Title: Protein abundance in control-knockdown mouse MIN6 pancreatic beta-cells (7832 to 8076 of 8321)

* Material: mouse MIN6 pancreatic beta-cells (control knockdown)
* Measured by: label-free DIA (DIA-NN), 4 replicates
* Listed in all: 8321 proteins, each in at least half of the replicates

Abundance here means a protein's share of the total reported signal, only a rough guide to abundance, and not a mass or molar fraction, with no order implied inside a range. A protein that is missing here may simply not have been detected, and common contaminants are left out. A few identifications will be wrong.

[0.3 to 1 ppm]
L-aminoadipate-semialdehyde dehydrogenase-phosphopantetheinyl transferase (Aasdhppt) [Q9CQF6]; Serine/threonine-protein kinase LMTK1 (Aatk) [Q80YE4]; ATP-binding cassette sub-family D member 2 (Abcd2) [Q61285]; Alkaline ceramidase 3 (Acer3) [Q9D099]; Acyl-coenzyme A thioesterase 5 (Acot5) [Q6Q2Z6]; Acyl-coenzyme A thioesterase 6 (Acot6) [Q32Q92]; Actin-related protein 3B (Actr3b) [Q641P0]; Disintegrin and metalloproteinase domain-containing protein 23 (Adam23) [Q9R1V7]; Kynurenine formamidase (Afmid) [Q8K4H1]; S-adenosylmethionine decarboxylase proenzyme 2 (Amd2/Amd1) [D3Z6H8]; Ankyrin repeat domain-containing protein 39 (Ankrd39) [Q9D2X0]; Ankyrin repeat and SAM domain-containing protein 3 (Anks3) [Q9CZK6]; AP-5 complex subunit mu-1 (Ap5m1) [Q8BJ63]; AP-5 complex subunit zeta-1 (Ap5z1) [Q3U829]; Protein APCDD1 (Apcdd1) [Q3U128]; Gamma-secretase subunit APH-1A (Aph1a) [Q8BVF7]; Putative gamma-secretase subunit APH-1C (Aph1c) [Q9DCZ9]; Apolipoprotein E (Apoe) [P08226]; Rho GTPase-activating protein 20 (Arhgap20) [Q6IFT4]; Rho guanine nucleotide exchange factor 19 (Arhgef19) [Q8BWA8]; Rho guanine nucleotide exchange factor 6 (Arhgef6) [Q8K4I3].
AT-rich interactive domain-containing protein 3A (Arid3a) [Q62431]; Acid-sensing ion channel 1 (Asic1) [Q6NXK8]; Activating transcription factor 7-interacting protein 1 (Atf7ip) [Q7TT18]; Cysteine protease ATG4C (Atg4c) [Q811C2]; Cysteine protease ATG4D (Atg4d) [Q8BGV9]; Copper-transporting ATPase 2 (Atp7b) [Q64446]; ATR-interacting protein (Atrip) [Q8BMG1]; Ataxin-3 (Atxn3) [Q9CVD2]; Ataxin-7 (Atxn7) [Q8R4I1]; Ataxin 7-like 2 (Atxn7l2) [B7ZCC3]; B-cell lymphoma/leukemia 10 (Bcl10) [Q9Z0H7]; Apoptosis regulator Bcl-2 (Bcl2) [P10417]; Transcription factor TFIIIB component B'' homolog (Bdp1) [Q571C7]; BCL2/adenovirus E1B 19 kDa protein-interacting protein 3 (Bnip3) [O55003]; Transcription factor IIIB 90 kDa subunit (Brf1) [Q8CFK2]; 18S rRNA (guanine-N(7))-methyltransferase (Bud23) [Q9CY21]; Voltage-dependent L-type calcium channel subunit beta-3 (Cacnb3) [P54285]; Voltage-dependent calcium channel beta subunit-associated regulatory protein (Cbarp) [Q66L44]; Chromobox protein homolog 2 (Cbx2) [P30658]; E3 SUMO-protein ligase CBX4 (Cbx4) [O55187]; Coiled-coil domain containing 28A (Ccdc28a) [Q8CEI3].
Coiled-coil domain-containing protein 77 (Ccdc77) [Q9CZH8]; Coiled-coil alpha-helical rod protein 1 (Cchcr1) [Q8K2I2]; G1/S-specific cyclin-E2 (Ccne2) [Q9Z238]; Centriole, cilia and spindle-associated protein (Ccsap) [Q8QZT2]; Cyclin-dependent kinase 6 (Cdk6) [Q64261]; Centromere protein X (Cenpx) [Q8C4X1]; Centrosomal protein of 85 kDa (Cep85) [Q8BMK0]; Centrosomal protein of 95 kDa (Cep95) [Q8BVV7]; Cholinephosphotransferase 1 (Chpt1) [Q8C025]; H(+)/Cl(-) exchange transporter 4 (Clcn4) [Q61418]; Copine-4 (Cpne4) [Q8BLR2]; Casein kinase I isoform epsilon (Csnk1e) [Q9JMK2]; Cystatin E/M (Cst6) [Q9D1B1]; Cholesterol 24-hydroxylase (Cyp46a1) [Q9WVK8]; Cytohesin-3 (Cyth3) [O08967]; DDB1- and CUL4-associated factor 12-like protein 1 (Dcaf12l1) [Q8CBW4]; DDB1- and CUL4-associated factor 17 (Dcaf17) [Q3TUL7]; DNA cross-link repair 1A protein (Dclre1a) [Q9JIC3]; Derlin-3 (Derl3) [Q9D8K3]; DNA fragmentation factor subunit alpha (Dffa) [O54786]; Dehydrogenase/reductase SDR family member 11 (Dhrs11) [Q3U0B3].
Probable ATP-dependent RNA helicase DHX40 (Dhx40) [Q6PE54]; Disks large-associated protein 4 (Dlgap4) [B1AZP2]; Diencephalon/mesencephalon homeobox protein 1 (Dmbx1) [Q91ZK4]; Dystrophin (Dmd) [P11531]; Dynein axonemal light chain 1 (Dnal1) [Q05A62]; Deoxyribonuclease-1-like 1 (Dnase1l1) [Q9D7J6]; Inactive dipeptidyl peptidase 10 (Dpp10) [Q6NXK7]; E3 ubiquitin-protein ligase DTX3L (Dtx3l) [Q3UIR3]; Cytoplasmic dynein 2 intermediate chain 2 (Dync2i2) [Q5U4F6]; Cytoplasmic dynein 2 light intermediate chain 1 (Dync2li1) [Q8K0T2]; Dual specificity tyrosine-phosphorylation-regulated kinase 2 (Dyrk2) [Q5U4C9]; E2F-associated phosphoprotein (Eapp) [Q5BU09]; Protein EOLA1 (Eola1) [Q9D1F3]; Band 4.1-like protein 4A (Epb41l4a) [P52963]; N-acetyltransferase ESCO1 (Esco1) [Q69Z69]; Steroid hormone receptor ERR1 (Esrra) [O08580]; Ethanolamine kinase 1 (Etnk1) [Q9D4V0]; Coagulation factor XIII A chain (F13a1) [Q8BH61]; F-box only protein 44 (Fbxo44) [Q8BK26]; F-box only protein 46 (Fbxo46) [Q8BG80]; F-box and WD-40 domain protein 17 (Fbxw17) [Q8CFE8].
F-box/WD repeat-containing protein 2 (Fbxw2) [Q60584]; Choline/ethanolamine transporter FLVCR1 (Flvcr1) [B2RXV4]; Forkhead box protein C1 (Foxc1) [Q61572]; Follistatin-related protein 5 (Fstl5) [Q8BFR2]; Glutamyl-tRNA(Gln) amidotransferase subunit C, mitochondrial (Gatc) [Q8CBY0]; Glycerol kinase 5 (Gk5) [Q8BX05]; Golgi-associated plant pathogenesis-related protein 1 (Glipr2) [Q9CYL5]; G protein-coupled receptor associated sorting protein 3 (Gprasp3) [Q6PB60]; Glutamate receptor ionotropic, kainate 2 (Grik2) [P39087]; Glutathione S-transferase Mu 7 (Gstm7) [Q80W21]; Glutathione S-transferase theta-2 (Gstt2) [Q61133]; H-2 class I histocompatibility antigen, Q9 alpha chain (H2-Q9) [P14431]; Histone H2A type 2-B (H2ac21) [Q64522]; Heme-binding protein 1 (Hebp1) [Q9R257]; E3 ISG15--protein ligase Herc6 (Herc6) [F2Z461]; Hexosaminidase D (Hexd) [Q3U4H6]; Homogentisate 1,2-dioxygenase (Hgd) [O09173]; Inositol polyphosphate 5-phosphatase K (Inpp5k) [Q8C5L6]; KATNB1-like protein 1 (Katnbl1) [Q9CWJ3]; Potassium voltage-gated channel subfamily KQT member 2 (Kcnq2) [Q9Z351]; BTB/POZ domain-containing protein KCTD7 (Kctd7) [Q8BJK1].
BTB/POZ domain-containing protein KCTD8 (Kctd8) [Q50H33]; Kinesin-like protein KIF3C (Kif3c) [O35066]; Kelch-like protein 12 (Klhl12) [Q8BZM0]; LanC-like protein 3 (Lancl3) [Q8CD19]; Xylosyl- and glucuronyltransferase LARGE1 (Large1) [Q9Z1M7]; Protein lin-7 homolog A (Lin7a) [Q8JZS0]; Leucine-rich repeat protein 1 (Lrr1) [D3YY91]; Leucine rich repeat protein 2, neuronal (Lrrn2) [Q6PHP6]; Mitogen-activated protein kinase kinase kinase 1 (Map3k1) [P53349]; Mitogen-activated protein kinase 4 (Mapk4) [Q6P5G0]; Mab-21 domain containing 2 (Mb21d2) [D3Z742]; Protein MCM10 homolog (Mcm10) [Q0VBD2]; Protein Mdm4 (Mdm4) [O35618]; Mediator of RNA polymerase II transcription subunit 26 (Med26) [Q7TN02]; Beta-1,4-mannosyl-glycoprotein 4-beta-N-acetylglucosaminyltransferase (Mgat3) [Q10470]; Alpha-1,3-mannosyl-glycoprotein 4-beta-N-acetylglucosaminyltransferase B (Mgat4b) [Q812F8]; Mesoderm induction early response protein 2 (Mier2) [Q3U3N0]; MAP kinase-interacting serine/threonine-protein kinase 1 (Mknk1) [O08605]; Max-binding protein MNT (Mnt) [O08789]; Mpv17-like protein 2 (Mpv17l2) [Q8VIK2]; Myocardin-related transcription factor A (Mrtfa) [Q8K4J6].
MSL complex subunit 3 (Msl3) [Q9WVG9]; Mitochondrial nucleoid-associated protein 1 (Mtnap1) [Q6PIX9]; Microtubule-associated tumor suppressor 1 homolog (Mtus1) [Q5HZI1]; Unconventional myosin-IXa (Myo9a) [Q8C170]; Nucleosome assembly protein 1-like 2 (Nap1l2) [P51860]; NFATC2-interacting protein (Nfatc2ip) [O09130]; Nuclear factor of activated T-cells, cytoplasmic 3 (Nfatc3) [P97305]; Nephronectin (Npnt) [Q91V88]; Nuclear receptor-binding protein 2 (Nrbp2) [Q91V36]; Uridine diphosphate glucose pyrophosphatase NUDT22 (Nudt22) [Q9DD16]; Nuclear pore membrane glycoprotein 210-like (Nup210l) [Q9D2F7]; Occludin (Ocln) [Q61146]; Progestin and adipoQ receptor family member 3 (Paqr3) [Q6TCG8]; Pre-B-cell leukemia transcription factor-interacting protein 1 (Pbxip1) [Q3TVI8]; Polycomb group RING finger protein 2 (Pcgf2) [P23798]; Glucosaminyl-phosphatidylinositol-acyltransferase PIGW (Pigw) [Q8C398]; Polycystin-1 (Pkd1) [O08852]; Inactive phospholipase C-like protein 1 (Plcl1) [Q3USB7]; Inactive phospholipase D5 (Pld5) [Q3UNN8]; Protection of telomeres protein 1 (Pot1b) [H7BX60]; Peptidyl-prolyl cis-trans isomerase C (Ppic) [P30412].
Protein phosphatase 1 regulatory subunit 16A (Ppp1r16a) [Q923M0]; Protein phosphatase 1 regulatory subunit 3E (Ppp1r3e) [Q8BRJ4]; PR domain zinc finger protein 10 (Prdm10) [Q3UTQ7]; PR domain containing 2, with ZNF domain (Prdm2) [A2A7B5]; Proline-serine-threonine phosphatase-interacting protein 2 (Pstpip2) [Q99M15]; Tyrosine-protein phosphatase non-receptor type 13 (Ptpn13) [Q64512]; Receptor-type tyrosine-protein phosphatase delta (Ptprd) [Q64487]; Uncharacterized protein C15orf61 homolog (Q0VG49); Small membrane A-kinase anchor protein (Q9CPS8); Coiled-coil domain-containing protein R3HCC1L (R3hcc1l) [Q8BJM3]; Rab11 family-interacting protein 5 (Rab11fip5) [Q8R361]; Ras-related protein Rab-6B (Rab6b) [P61294]; Ras-related protein Rap-2b (Rap2b) [P61226]; Probable RNA-binding protein 18 (Rbm18) [Q9CR83]; RNA-binding protein 43 (Rbm43) [Q99J64]; All-trans-retinol 13,14-reductase (Retsat) [Q64FW2]; Regucalcin (Rgn) [Q64374]; Regulator of G-protein signaling 12 (Rgs12) [Q8CGE9]; Rhomboid domain-containing protein 3 (Rhbdd3) [Q8BP97]; Rhomboid-related protein 2 (Rhbdl2) [A2AGA4]; E3 ubiquitin-protein ligase RNF169 (Rnf169) [E9Q7F2].
RAR-related orphan receptor gamma (Rorc) [A0A0G2JGZ6]; S-adenosylmethionine-dependent nucleotide dehydratase RSAD2 (Rsad2) [Q8CBB9]; Rotatin (Rttn) [Q8R4Y8]; Sterile alpha motif domain-containing protein 1 (Samd1) [D3YXK1]; Sodium channel protein type 3 subunit alpha (Scn3a) [A2ASI5]; Serologically defined colon cancer antigen 8 homolog (Sdccag8) [Q80UF4]; Scm-like with four MBT domains protein 1 (Sfmbt1) [Q9JMD1]; Shugoshin 1 (Sgo1) [Q9CXH7]; Shugoshin 2A (Sgo2a) [Q7TSY8]; Heparan N-sulfatase (Sgsh) [Q9EQ08]; Sharpin (Sharpin) [Q91WA6]; Protein shisa-2 homolog (Shisa2) [Q8QZV2]; Serine/threonine-protein kinase SIK2 (Sik2) [Q8CFH6]; SUMO-interacting motif-containing protein 1 (Simc1) [E9Q6E9]; Solute carrier organic anion transporter family member (Slco1a5) [A0A0G2JDD1]; Solute carrier organic anion transporter family member 1A6 (Slco1a6) [Q99J94]; Structure-specific endonuclease subunit SLX4 (Slx4) [Q6P1D7]; Protein SLX4IP (Slx4ip) [Q9D7Y9]; Mothers against decapentaplegic homolog 5 (Smad5) [P97454]; Small integral membrane protein 11 (Smim11) [Q99J19]; Histone-lysine N-methyltransferase SMYD3 (Smyd3) [Q9CWR2].
U11/U12 small nuclear ribonucleoprotein 48 kDa protein (Snrnp48) [Q9D361]; Sorting nexin-10 (Snx10) [Q9CWT3]; Sorting nexin-11 (Snx11) [Q91WL6]; Spindlin-1 (Spin1) [Q61142]; Secreted phosphoprotein 24 (Spp2) [Q8K1I3]; Protein sprouty homolog 1 (Spry1) [Q9QXV9]; CMP-N-acetylneuraminate-beta-galactosamide-alpha-2,3-sialyltransferase 2 (St3gal2) [Q11204]; STARD3 N-terminal-like protein (Stard3nl) [Q9DCI3]; Transcription initiation factor TFIID subunit 13 (Taf13) [P61216]; Antigen peptide transporter 2 (Tap2) [P36371]; TatD DNase domain containing 2 (Tatdn2) [B7ZNL9]; TBC1 domain family member 12 (Tbc1d12) [Q6A039]; Tectonic-3 (Tctn3) [Q8R2Q6]; Methylcytosine dioxygenase TET2 (Tet2) [Q4JK59]; Probable tRNA(His) guanylyltransferase (Thg1l) [Q9CY52]; Thrombospondin type-1 domain-containing protein 7A (Thsd7a) [Q69ZU6]; Transmembrane protein 130 (Tmem130) [Q6NXM3]; Transmembrane protein 132A (Tmem132a) [Q922P8]; Transmembrane protein 143 (Tmem143) [Q8VD26]; Transmembrane protein 231 (Tmem231) [Q3U284]; Transmembrane protein 41A (Tmem41a) [Q9D8U2].
Protein O-mannosyl-transferase TMTC1 (Tmtc1) [Q3UV71]; E3 ubiquitin ligase TRAF3IP2 (Traf3ip2) [Q8N7N6]; TNF receptor-associated factor 4 (Traf4) [Q61382]; tRNA wybutosine-synthesizing protein 2 homolog (Trmt12) [Q8BG71]; tRNA:m(4)X modification enzyme TRM13 homolog (Trmt13) [Q8BYH3]; Short transient receptor potential channel 1 (Trpc1) [Q61056]; Tetraspanin-15 (Tspan15) [F7BWT7]; Twinkle mtDNA helicase (Twnk) [Q8CIW5]; Protein unc-119 homolog A (Unc119) [Q9Z2R6]; Netrin receptor UNC5C (Unc5c) [O08747]; Ubiquitin carboxyl-terminal hydrolase 1 (Usp1) [Q8BJQ2]; Ubiquitin carboxyl-terminal hydrolase 29 (Usp29) [Q9ES63]; ubiquitinyl hydrolase 1 (Usp31) [E9Q6Y8]; Protein N-lysine methyltransferase METTL21D (Vcpkmt) [Q8C436]; Vimentin (Vim) [P20152]; Vacuolar protein sorting-associated protein 37C (Vps37c) [Q8R105]; WD repeat, SAM and U-box domain-containing protein 1 (Wdsub1) [Q9D0I6]; Y box protein 2 (Ybx2) [B2RUF0]; Carbohydrate deacetylase (Ydjc) [Q14BV6]; Protein yippee-like 5 (Ypel5) [P62700]; Transcriptional regulator Kaiso (Zbtb33) [Q8BN78].
Zinc finger and BTB domain-containing protein 45 (Zbtb45) [Q52KG4]; Zinc finger CCHC domain-containing protein 7 (Zcchc7) [B1AX39]; Palmitoyltransferase ZDHHC21 (Zdhhc21) [Q9D270]; Palmitoyltransferase ZDHHC8 (Zdhhc8) [Q5Y5T5]; Zinc finger protein 646 (Zfp646) [Q6NV66]; Zinc finger protein 738 (Zfp738) [B8JJX8]; Zinc finger protein 87 (Zfp87) [Q8K2A4]; Abscission/NoCut checkpoint regulator (Zfyve19) [Q9DAZ9]; Zinc fingers and homeoboxes protein 1 (Zhx1) [P70121]; Zinc finger protein with KRAB and SCAN domains 1 (Zkscan1) [Q8BGS3]; Zinc finger protein 277 (Znf277) [E9Q6D6]; Zinc finger protein 367 (Znf367) [Q0VDT2]; Zinc finger protein 629 (Znf629) [Q6A085]; Zinc finger protein 76 (Znf76) [Q8BMU0].